Oas1e, 2'-5' oligoadenylate synthetase 1E, Mus musculus [A0A0J9YV76]

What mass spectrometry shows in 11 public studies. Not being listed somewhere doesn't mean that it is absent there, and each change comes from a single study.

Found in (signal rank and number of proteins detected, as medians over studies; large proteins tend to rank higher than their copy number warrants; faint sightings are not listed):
• full-grown oocytes [no. 16 of 4200 (1 study)]
• oocytes and preimplantation embryos [no. 42 of 2600 (1 study)]
• mini-oocytes [no. 69 of 6000 (1 study)]
• oocytes [no. 51 of 1500 (5 studies, 27 to 3400)]
• MII oocytes [no. 71 of 1800 (2 studies, 39 to 100)]
• blastocyst [no. 480 of 2800 (2 studies, 56 to 900)]

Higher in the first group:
• oocytes isolated from mouse ovaries; postnatal day 5 vs day 2: 10-fold (n=6)
• oocytes isolated from mouse ovaries; postnatal day 15 vs day 10: 4.6-fold (n=6)

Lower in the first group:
• single pre-implantation mouse embryos; mTOR inhibitor (5 days) vs normal E4.5: 5-fold (n=4)
• oocyte-like cells (mini-oocytes) induced in culture from mouse embryonic stem cells vs fully grown oocytes collected from ovaries of mice; 4F mini-oocytes (day 21) vs in vivo fully grown oocytes: 8-fold (n=3)
• oocyte-like cells (mini-oocytes) induced in culture from mouse embryonic stem cells vs fully grown oocytes collected from ovaries of mice; 8F mini-oocytes (day 21) vs in vivo fully grown oocytes: 7-fold (n=3)